Title: FASTK (Fas-activated serine/threonine kinase), Homo sapiens

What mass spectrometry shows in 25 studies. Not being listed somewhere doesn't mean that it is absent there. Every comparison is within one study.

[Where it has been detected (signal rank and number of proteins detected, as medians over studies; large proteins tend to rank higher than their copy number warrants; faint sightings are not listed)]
* 2-cell embryo — rank 4000 of 6100 (1 study)
* SU.86.86 cells — rank 4800 of 7900 (1 study)
* cultured cancer cells — rank 5800 of 8300 (1 study)

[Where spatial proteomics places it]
* nucleus (UniProt gives mitochondrion) — NCI-H727 cells
* mitochondrion — SGBS adipocytes

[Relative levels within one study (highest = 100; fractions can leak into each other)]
* PEER cells 100, CCRF-SB cells 95, COG-LL-356h cells 90, 697 cells 86, down to MN-60 cells 39

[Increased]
* adrenocortical tumour vs normal adrenal tissue [adrenal gland tissue from children]: 1.8-fold (n=32)
* Torin2 (24 h) vs DMSO [human HMC3 microglial cells]: 3.1-fold (n=3)
* induced hepatocytes vs iPSCs, both control [induced hepatocytes differentiated from human iPSCs in culture vs human induced pluripotent stem cells]: 1.7-fold (n=5)
* day 13 of differentiation vs day 0 iPSCs [human Ff-I01 iPSCs differentiated into hepatocyte-like cells in 2D culture]: 2.5-fold (n=3)
* day 17 of differentiation vs day 0 iPSCs [human Ff-I01 iPSCs differentiated into hepatocyte-like cells in 2D culture]: 5.2-fold (n=2)
* day 21 of differentiation vs day 0 iPSCs [human Ff-I01 iPSCs differentiated into hepatocyte-like cells in 2D culture]: 3.1-fold (n=3)
* triciribine (24 h) vs DMSO (24 h) [human KASUMI-10 acute lymphoblastic leukemia cells]: 1.3-fold (n=4)
* long-term estrogen-deprived (LTED) cells in their own estrogen-free medium vs parental cells in normal medium [human MCF7 breast cancer cells]: 1.6-fold (n=3)
* CTCF degradation by IAA (48 h) vs untreated [human SEM B-cell acute lymphoblastic leukemia cells carrying an auxin-inducible degron on CTCF]: 1.3-fold (n=3)
* 2% DMSO vs N2B27 medium without DMSO [human naive pluripotent stem cells differentiated in 2D culture toward trophectoderm]: 3.4-fold
* H2O2 (20 min) vs untreated [chromatin fraction of human U2OS cells]: 4.1-fold (n=4)

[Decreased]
* doxycycline-induced SPG7 E409Q vs uninduced (DMSO) [human HEK cells with inducible His-tagged SPG7]: 1.5-fold (n=5)
* diclofenac vs DMSO vehicle [human HepG2 hepatoma cells]: 1.9-fold (n=3)
* DMAG-17 (3 days) vs untreated [proliferative early-passage human IMR90 lung fibroblasts]: 1.6-fold (n=3)
* day 3 of neuronal differentiation vs undifferentiated iPSCs [human KOLF2.1J iPSCs differentiated into neurons in culture]: 2.2-fold (n=5)
* large cell neuroendocrine carcinoma vs adenocarcinoma [early-stage non-small cell lung cancer tumours]: 1.4-fold (n=10)
* IFN-γ (48 h) vs no IFN-γ, both with negative control siRNA [human NCI-H1944 lung adenocarcinoma cells]: 1.4-fold (n=3)
* compound T (48 h) vs DMSO [human PC3 cells]: 1.8-fold (n=3)
* JNJ-64619178 plus indisulam (96 h) vs DMSO [human PSN1 pancreatic cancer cells]: 1.9-fold (n=8)
* 10 µM TBBPA vs DMSO (8 days) [in vitro differentiated human SGBS adipocytes]: 2.1-fold (n=4)
* differentiation for 10 days vs undifferentiated, wild type [human SH-SY5Y neuroblastoma cells]: 2.1-fold (n=3)

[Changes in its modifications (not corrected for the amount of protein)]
* S45 phosphorylation (Q14296): 10% serum (10 min) vs untreated [human ML-1 cells]: 22-fold lower (n=4)